# UTP6 – Uncharacterized protein, Gallus gallus [F1NLG7]

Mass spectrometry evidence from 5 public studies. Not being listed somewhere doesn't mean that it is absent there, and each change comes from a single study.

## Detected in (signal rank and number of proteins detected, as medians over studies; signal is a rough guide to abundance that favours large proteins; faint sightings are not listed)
DT40 cells	rank 1000 of 5100 (2 studies, 940 to 1100)
chondrogenic micromass culture	rank 1800 of 5900 (1 study)
midbrain	rank 2800 of 5800 (1 study)

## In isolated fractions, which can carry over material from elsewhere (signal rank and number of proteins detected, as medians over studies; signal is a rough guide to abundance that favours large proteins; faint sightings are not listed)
DT40 cells, chromatin	rank 700 of 4200 (1 study)

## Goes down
day 15 vs day 1 of chondrogenic culture — chondrogenic micromass cultures from chicken embryonic limb bud chondroprogenitor cells — 2x (n=3)
day 6 vs day 1 of chondrogenic culture — chondrogenic micromass cultures from chicken embryonic limb bud chondroprogenitor cells — 2x (n=3)

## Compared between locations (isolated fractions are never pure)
migrasomes (trypsin) vs cell body — Gallus gallus embryo cells — 2x higher (n=2)